## Chlamydomonas reinhardtii Glucose-6-phosphate isomerase (CHLRE_03g175400v5)

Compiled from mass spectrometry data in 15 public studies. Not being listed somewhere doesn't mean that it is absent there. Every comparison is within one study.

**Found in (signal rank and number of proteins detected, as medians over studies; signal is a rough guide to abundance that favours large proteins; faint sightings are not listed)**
- cultured cells [#180 of 2600 (13 studies, middle half 120 to 260)]

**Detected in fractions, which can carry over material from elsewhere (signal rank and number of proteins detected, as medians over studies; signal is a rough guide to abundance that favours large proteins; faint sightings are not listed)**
- cultured cells, thylakoids [#390 of 2200 (1 study)]
- cultured cells, membranes [#520 of 1800 (1 study)]